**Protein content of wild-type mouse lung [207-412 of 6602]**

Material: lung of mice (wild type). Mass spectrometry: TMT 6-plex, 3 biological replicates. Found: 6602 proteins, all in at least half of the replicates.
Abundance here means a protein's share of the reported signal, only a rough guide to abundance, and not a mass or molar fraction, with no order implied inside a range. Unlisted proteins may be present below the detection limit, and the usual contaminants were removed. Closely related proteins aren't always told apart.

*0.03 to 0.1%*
Acadl; Acat1; Actn1; Actn4; Actr3; Adk; Afdn; Ahcy; Akap5; Akr1a1; Aldh1a7; Aldh6a1; Ap2a1; Ap2b1; Ap2m1; Apoa1; Arcn1; Arhgap1; Arpc1b; Arpc3; Arpc4; Atp5f1c; Atp5pd; Atp6v1a; Calm2; Capn1; Cav1; Cct2.
Cct4; Cct7; Cdh5; Cemip2; Chil3; Ckb; Clic5; Cndp2; Cnn2; Copb1; Copb2; Cox5a; Crip2; Ctnnb1; Ctsd; Dars1; Dctn1; Dctn2; Ddb1; Ddx1; Des; Diaph1; Dlat; Dpp4; Dtd2; Eea1; Eftud2; Eif3b.
Eif3c; Erap1; Esd; Etfdh; Fh; Fkbp4; Fus; Gpi; Gsta3; Gsta4; Gstp1; Gyg1; H6pd; Hadh; Hmgb1; Hnrnpa1; Hnrnpul2; Hp; Hsd17b4; Hspa12b; Hspa9; Hspb1; Immt; Ivd; Jup; Kars1; Kpnb1; Krt19.
Krt7; Krt8; Lamb1; Lamc1; Lap3; Lbr; Lgals3; Lpp; Lrpprc; Ltf; Mcam; Mvp; Myo1b; Myo1d; Ndufs1; Ngp; Niban1; Nid1; Npepps; Nsf; Numa1; Oat; Pa2g4; Pacsin2; Pafah1b1; Park7; Pde5a; Pdha1.
Pdhb; Pdia6; Pebp1; Pgls; Pgm1; Pgm2; Phb1; Plvap; Pnp; Ppl; Prdx2; Prelp; Prkcsh; Psma1; Psma4; Psmb1; Psmc2; Psmd1; Psmd11; Psmd13; Psmd2; Psmd3; Psme1; Pygb; Pygl; Qars1; Rab7a; Ran.
Rars1; Rdx; Rnf213; Rnh1; Rpl13; Rpl13a; Rpl14; Rpl18; Rpl31; Rpl34; Rpl5; Rpl6; Rpl7; Rpl7a; Rpl9; Rplp0; Rpn2; Rps11; Rps13; Rps16; Rps18; Rps19; Rps25; Rps8; Rps9; Rrbp1; Rtcb; S100a9.
Sae1; Sdha; Septin7; Septin9; Sf3b3; Sfpq; Slc25a4; Smc1a; Smc3; Snrnp200; Snx1; Sri; Srsf1; Stip1; Sucla2; Svil; Tardbp; Tgm2; Tnks1bp1; Tns3; Tpi1; Tppp3; Trmt6; Tst; Tubb5; Txn; Uqcrc1; Uqcrc2.
Uso1; Usp5; Vars1; Vdac1; Vdac2; Vps35; Vwa5a; Wars1; Xdh; Zyx.